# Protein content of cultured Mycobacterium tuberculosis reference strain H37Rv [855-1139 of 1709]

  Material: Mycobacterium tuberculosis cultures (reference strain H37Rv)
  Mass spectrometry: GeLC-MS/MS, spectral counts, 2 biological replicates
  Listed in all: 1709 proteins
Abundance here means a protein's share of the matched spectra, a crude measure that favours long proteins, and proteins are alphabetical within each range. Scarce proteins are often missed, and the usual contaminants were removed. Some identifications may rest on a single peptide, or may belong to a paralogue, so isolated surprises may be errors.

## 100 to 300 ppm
  add (Adenosine deaminase) [P63907]
  ahpD (Alkyl hydroperoxide reductase AhpD) [P9WQB5]
  argJ (Arginine biosynthesis bifunctional protein ArgJ) [P9WPZ3]
  aroQ (3-dehydroquinate dehydratase) [P9WPX7]
  atpF (ATP synthase subunit b) [P9WPV5]
  bioB (Biotin synthase) [P9WPQ7]
  bkdB (3-methyl-2-oxobutanoate dehydrogenase subunit beta) [P9WIS1]
  bpa (Bacterial proteasome activator) [P9WKX3]
  cdd (Cytidine deaminase) [P9WPH3]
  cinA (CinA-like protein) [P9WPE3]
  cmk (Cytidylate kinase) [P9WPA9]
  coaA (Pantothenate kinase) [P9WPA7]
  coaD (Phosphopantetheine adenylyltransferase) [P9WPA5]
  coaE (Dephospho-CoA kinase) [P9WPA3]
  coaX (Type III pantothenate kinase) [P9WPA1]
  cobH (Precorrin-8X methylmutase) [P9WP87]
  csd (Probable cysteine desulfurase) [P9WQ69]
  cya (Adenylate cyclase) [P9WQ35]
  dapA (4-hydroxy-tetrahydrodipicolinate synthase) [P9WP25]
  dapC (Probable N-succinyldiaminopimelate aminotransferase DapC) [P9WPZ5]
  dapE (Putative succinyl-diaminopimelate desuccinylase DapE) [P9WHS9]
  darG (DNA ADP-ribosyl glycohydrolase) [O53605]
  dcd (dCTP deaminase, dUMP-forming) [P9WP17]
  dgt (Deoxyguanosinetriphosphate triphosphohydrolase-like protein) [P9WNY7]
  disA (DNA integrity scanning protein DisA) [P9WNW5]
  dosT (Oxygen sensor histidine kinase response regulator DosT) [P9WGK1]
  dyp (Dye-decolorizing peroxidase) [I6Y4U9]
  echA8 (Probable enoyl-CoA hydratase EchA8) [P9WNN9]
  esxB (ESAT-6-like protein EsxB) [P9WNK5]
  fabH (Mycobacterial beta-ketoacyl-[acyl-carrier-protein] synthase III) [P9WNG3]
  fdxA (Ferredoxin) [P9WNE7]
  fhaB (FHA domain-containing protein FhaB) [P9WJB5]
  folE (GTP cyclohydrolase 1) [P9WN57]
  ftsK (DNA translocase FtsK) [P9WNA3]
  galE1 (UDP-glucose 4-epimerase) [P9WN67]
  glpK (Glycerol kinase) [P9WPK1]
  gpm2 (Acid phosphatase) [Q6MWZ7]
  grcC1 (Nonaprenyl diphosphate synthase) [O06428]
  hemE (Uroporphyrinogen decarboxylase) [P9WFE1]
  hip1 (Serine protease Hip1) [P9WHR3]
  hpf (Ribosome hibernation promotion factor) [O05886]
  hrcA (Heat-inducible transcription repressor HrcA) [P9WMK3]
  leuC (3-isopropylmalate dehydratase large subunit) [P9WQF5]
  lprB (Putative lipoprotein LprB) [P9WK53]
  lysA (Diaminopimelate decarboxylase) [P9WIU7]
  mmpL11 (Heme uptake protein MmpL11) [P9WJT9]
  mmpL7 (Phthiocerol dimycocerosate exporter MmpL7) [P9WJU7]
  moaE2 (Molybdopterin synthase catalytic subunit 2) [P9WJR1]
  moeA1 (Molybdopterin molybdenumtransferase 1) [P9WJQ7]
  mpt70 (Immunogenic protein MPT70) [P9WNF5]
  mqo (Probable malate:quinone oxidoreductase) [P9WJP5]
  mraZ (Transcriptional regulator MraZ) [P9WJN9]
  mscL (Large-conductance mechanosensitive channel) [P9WJN5]
  mtnP (S-methyl-5'-thioadenosine phosphorylase) [O06401]
  nadB (L-aspartate oxidase) [P9WJJ9]
  nrdF2 (Ribonucleoside-diphosphate reductase subunit beta nrdF2) [P9WH71]
  nrdR (Transcriptional repressor NrdR) [P9WIZ1]
  nrnA (Bifunctional oligoribonuclease and PAP phosphatase NrnA) [P71615]
  nrp (Isonitrile lipopeptide synthase) [Q10896]
  nuoB (NADH-quinone oxidoreductase subunit B) [P9WJH1]
  nuoC (NADH-quinone oxidoreductase subunit C) [P9WJH3]
  nuoE (NADH-quinone oxidoreductase subunit E) [P9WIV5]
  nusA (Transcription termination/antitermination protein NusA) [P9WIV3]
  oppD (Oligopeptide transport ATP-binding protein OppD) [P9WQJ5]
  OprA (Osmosensory protein A) [O33361]
  pafB (Protein PafB) [P9WIM1]
  pfkA (ATP-dependent 6-phosphofructokinase) [P9WID7]
  pgl (6-phosphogluconolactonase) [P9WQP5]
  pheS (Phenylalanine--tRNA ligase alpha subunit) [P9WFU3]
  phoH2 (Protein PhoH2) [O53443]
  pks15 (Putative inactive phenolphthiocerol synthesis polyketide synthase type I Pks15) [P96284]
  pptT (4'-phosphopantetheinyl transferase PptT) [O33336]
  proC (Pyrroline-5-carboxylate reductase) [P9WHU7]
  pyrC (Dihydroorotase) [P9WHL3]
  qcrC (Cytochrome bc1 complex cytochrome c subunit) [P9WP35]
  ribBA (Riboflavin biosynthesis protein RibBA) [P9WHF1]
  rmlB (dTDP-glucose 4,6-dehydratase) [P9WN65]
  rnc (Ribonuclease 3) [P9WH03]
  rnj (Ribonuclease J) [P9WGZ9]
  rpe (Ribulose-phosphate 3-epimerase) [P9WI51]
  rplX (Large ribosomal subunit protein uL24) [P9WHB7]
  rpmF (Large ribosomal subunit protein bL32) [P9WH99]
  rpsL (Small ribosomal subunit protein uS12) [P9WH63]
  rpsT (Small ribosomal subunit protein bS20) [P9WH41]
  rraA (Putative 4-hydroxy-4-methyl-2-oxoglutarate aldolase) [P9WGY3]
  Rv0045c (Esterase Rv0045c) [I6XU97]
  Rv0052
  Rv0068
  Rv0072 (Uncharacterized ABC transporter permease Rv0072) [P9WG17]
  Rv0075
  Rv0080 (Uncharacterized protein Rv0080) [P9WMA5]
  Rv0131c
  Rv0156
  Rv0167
  Rv0207c (NYN domain-containing protein)
  Rv0227c (Probable conserved membrane protein)
  Rv0238
  Rv0250c (Uncharacterized protein Rv0250c) [O53672]
  Rv0313 (Uncharacterized protein Rv0313) [P9WL03]
  Rv0331
  Rv0360c (Conserved protein)
  Rv0383c
  Rv0523c (Conserved protein)
  Rv0571c (Putative phosphoribosyl transferase Rv0571c) [P9WHK1]
  Rv0654 (Carotenoid cleavage oxygenase) [P9WPR5]
  Rv0759c (Uncharacterized HIT-like protein Rv0759c) [P9WML3]
  Rv0801
  Rv0812 (Bifunctional aminodeoxychorismate lyase / D-amino acid transaminase) [Q79FW0]
  Rv0813c (Peroxynitrite isomerase 2) [P9WFG9]
  Rv0890c (Putative HTH-type transcriptional regulator Rv0890c) [P9WMG1]
  Rv0926c (2,4-diaminopentanoate dehydrogenase C-terminal domain-containing protein)
  Rv0993
  Rv1069c (Conserved protein)
  Rv1112
  Rv1156
  Rv1245c (Putative oxidoreductase SadH)
  Rv1257c (Probable oxidoreductase)
  Rv1276c (Uncharacterized protein Rv1276c) [P9WGF9]
  Rv1279 (Uncharacterized GMC-type oxidoreductase Rv1279) [P9WMV5]
  Rv1288 (Esterase Rv1288) [P9WM39]
  Rv1289 (Uncharacterized protein Rv1289) [P9WM37]
  Rv1341 (dITP/XTP pyrophosphatase) [P9WMR7]
  Rv1364c (Multidomain regulatory protein Rv1364c) [P9WLZ7]
  Rv1367c (Protein Rv1367c) [P9WLZ3]
  Rv1429
  Rv1443c (Ligand-binding SRPBCC domain-containing protein)
  Rv1446c
  Rv1480 (Uncharacterized protein Rv1480) [P9WLX5]
  Rv1529
  Rv1531
  Rv1676
  Rv1679
  Rv1708 (Uncharacterized protein Rv1708) [P9WLT1]
  Rv1732c (Conserved protein)
  Rv1738 (Uncharacterized protein Rv1738) [P9WLS3]
  Rv1828 (Uncharacterized HTH-type transcriptional regulator Rv1828) [P9WME7]
  Rv1871c (Conserved protein)
  Rv1878
  Rv1978
  Rv2037c (Conserved transmembrane protein)
  Rv2175c (DNA-binding protein Rv2175c) [O53509]
  Rv2219 (Uncharacterized protein Rv2219) [P9WLI1]
  Rv2228c (Bifunctional protein Rv2228c) [P9WLH5]
  Rv2229c (Uncharacterized protein Rv2229c) [P9WLH3]
  Rv2257c (Conserved protein)
  Rv2259
  Rv2271 (Uncharacterized protein Rv2271) [P9WLF7]
  Rv2285 (Putative diacyglycerol O-acyltransferase Rv2285) [P9WKB5]
  Rv2314c (Conserved protein)
  Rv2326c (Uncharacterized ABC transporter ATP-binding protein Rv2326c) [P9WQI7]
  Rv2381c
  Rv2405
  Rv2449c (Putative trans-acting enoyl reductase Rv2449c) [O53176]
  Rv2488c (Probable transcriptional regulatory protein (LuxR-family))
  Rv2500c
  Rv2509
  Rv2520c (Possible conserved membrane protein)
  Rv2536
  Rv2554c (Putative pre-16S rRNA nuclease) [P9WGV7]
  Rv2557 (Uncharacterized protein Rv2557) [P9WLA5]
  Rv2564 (Uncharacterized ABC transporter ATP-binding protein Rv2564) [P9WQI5]
  Rv2574 (Uncharacterized protein Rv2574) [P9WL87]
  Rv2699c (dUTPase)
  Rv2778c (Conserved protein)
  Rv2828c (DUF1802 family protein)
  Rv2857c (Probable short-chain type dehydrogenase/reductase)
  Rv2858c
  Rv2900c (Uncharacterized oxidoreductase Rv2900c) [P9WJP9]
  Rv2913c (Uncharacterized protein Rv2913c) [P9WJH9]
  Rv2923c (Uncharacterized protein Rv2923c) [P9WL19]
  Rv2927c (Uncharacterized protein Rv2927c) [P9WL15]
  Rv2959c (Rhamnosyl O-methyltransferase) [P9WIM5]
  Rv2989
  Rv3015c (Cobalamin-independent methionine synthase MetE C-terminal/archaeal domain-containing protein)
  Rv3091
  Rv3093c (Hypothetical oxidoreductase)
  Rv3197
  Rv3211
  Rv3293
  Rv3295
  Rv3304
  Rv3342 (Uncharacterized methyltransferase Rv3342) [P9WK01]
  Rv3399 (Putative S-adenosyl-L-methionine-dependent methyltransferase Rv3399) [P9WFH1]
  Rv3404c (dTDP-4-amino-4,6-dideoxyglucose formyltransferase) [P9WKZ3]
  Rv3432c
  Rv3472
  Rv3554
  Rv3575c (HTH-type transcriptional regulator Rv3575c) [P96857]
  Rv3591c (Possible hydrolase)
  Rv3651
  Rv3682
  Rv3683
  Rv3761c
  Rv3773c (Conserved protein)
  Rv3788 (Uncharacterized protein Rv3788) [P9WKW7]
  Rv3806c (Decaprenyl-phosphate phosphoribosyltransferase) [P9WFR5]
  scoB (Probable succinyl-CoA:3-ketoacid coenzyme A transferase subunit B) [P9WPW3]
  secE (Protein translocase subunit SecE) [P9WGN7]
  sigK (ECF RNA polymerase sigma factor SigK) [P9WGH7]
  smpB (SsrA-binding protein) [P9WGD3]
  sodC (Superoxide dismutase [Cu-Zn]) [P9WGE9]
  tatA (Sec-independent protein translocase protein TatA) [P9WGA1]
  trkA (Trk system potassium uptake protein TrkA) [P9WFZ3]
  uvrB (UvrABC system protein B) [P9WFC7]
  uvrC (UvrABC system protein C) [P9WFC5]
  vapB45 (Putative antitoxin VapB45) [O53464]
  vapC10 (Ribonuclease VapC10) [P9WFA7]
  vapC37 (Ribonuclease VapC37) [O53501]
  vapC43 (Ribonuclease VapC43) [P9WF55]
  yajC (Sec translocon accessory complex subunit YajC) [P9WL75]
  zwf1 (Glucose-6-phosphate 1-dehydrogenase 1) [P9WN71]

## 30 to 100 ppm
  ahpE (Alkyl hydroperoxide reductase E) [P9WIE3]
  alr (Alanine racemase) [P9WQA9]
  aosR (Oxidative stress regulator AosR) [P9WM25]
  argF (Ornithine carbamoyltransferase) [P9WIT9]
  cspA (Probable cold shock protein A) [P9WP75]
  cwlM (N-acetylmuramoyl-L-alanine amidase CwlM) [L7N653]
  dinG (ATP-dependent helicase DinG) [P9WMR5]
  drrA (Doxorubicin resistance ATP-binding protein DrrA) [P9WQL9]
  espB (ESX-1 secretion-associated protein EspB) [P9WJD9]
  ethA (FAD-containing monooxygenase EthA) [P9WNF9]
  folP1 (Dihydropteroate synthase) [P9WND1]
  glnB (Nitrogen regulatory protein P-II) [P9WN31]
  hisN (Histidinol-phosphatase) [P95189]
  hisS (Histidine--tRNA ligase) [P9WFV5]
  htpX (Protease HtpX homolog) [P9WHS5]
  htrA1 (Probable serine protease HtrA1) [O06291]
  lipI (Esterase LipI) [P71668]
  lpqN (Lipoprotein LpqN) [O53780]
  mabA (3-oxoacyl-[acyl-carrier-protein] reductase MabA) [P9WGT3]
  malQ (4-alpha-glucanotransferase) [P9WK23]
  mmpL4 (Siderophore exporter MmpL4) [P9WJV3]
  mmpS3 (Probable transport accessory protein MmpS3) [P9WJT1]
  mmsB (Probable 3-hydroxyisobutyrate dehydrogenase) [P9WNY5]
  mpt53 (Soluble secreted antigen MPT53) [P9WG65]
  murA (UDP-N-acetylglucosamine 1-carboxyvinyltransferase) [P9WJM1]
  mutT2 (Putative 8-oxo-dGTP diphosphatase 2) [P9WIY1]
  panC (Pantothenate synthetase) [P9WIL5]
  psd (Phosphatidylserine decarboxylase proenzyme) [P9WHQ5]
  pyrE (Orotate phosphoribosyltransferase) [P9WHK9]
  regX3 (Sensory transduction protein RegX3) [P9WGL9]
  Rv0199
  Rv0333
  Rv0421c (KANL3/Tex30 alpha/beta hydrolase-like domain-containing protein)
  Rv0773c
  Rv0795 (Insertion element IS6110 uncharacterized 12.0 kDa protein) [P9WKH5]
  Rv0914c (Possible lipid carrier protein or keto acyl-CoA thiolase)
  Rv1162
  Rv1187
  Rv1287 (Putative HTH-type transcriptional regulator Rv1287) [P9WME3]
  Rv1442
  Rv1462 (Iron-sulfur cluster assembly SufBD family protein Rv1462) [P9WFP5]
  Rv1546 (Uncharacterized protein Rv1546) [P9WLU7]
  Rv1571
  Rv1621c
  Rv1700 (ADP-ribose pyrophosphatase) [I6X235]
  Rv1812c (NADH dehydrogenase-like protein Rv1812c) [P9WJJ1]
  Rv2239c (Uncharacterized protein Rv2239c) [P9WLG9]
  Rv2305 (Uncharacterized protein Rv2305) [P9WLD1]
  Rv2406c (Conserved protein)
  Rv2529
  Rv2751
  Rv2775 (Probable N-acetyltransferase Rv2775) [O33317]
  Rv2782c (Uncharacterized zinc protease Rv2782c) [P9WHT5]
  Rv3041c (Probable conserved ATP-binding protein ABC transporter)
  Rv3050c (Probable transcriptional regulatory protein (Probably AsnC-family))
  Rv3218
  Rv3278c (Probable conserved transmembrane protein)
  Rv3365c (histidine kinase)
  Rv3645
  Rv3706c (Conserved hypothetical proline rich protein)
  Rv3767c (Putative S-adenosyl-L-methionine-dependent methyltransferase Rv3767c) [P9WFH5]
  Rv3775
  secF (Protein translocase subunit SecF) [P9WGN9]
  secG (Probable protein-export membrane protein SecG) [P9WGN5]
  sseB (Putative thiosulfate sulfurtransferase SseB) [P9WHF5]
  suhB (Inositol-1-monophosphatase SuhB) [P9WKI9]
  thiE (Thiamine-phosphate synthase) [P9WG75]
  trmI (tRNA (adenine(58)-N(1))-methyltransferase TrmI) [P9WFZ1]
  trpD (Anthranilate phosphoribosyltransferase) [P9WFX5]
  tyrA (Prephenate dehydrogenase) [O69721]
  ung (Uracil-DNA glycosylase) [P9WFQ9]
  upp (Uracil phosphoribosyltransferase) [P9WFF3]
  vapC33 (Ribonuclease VapC33) [P9WF69]
  vapC38 (Ribonuclease VapC38) [O53219]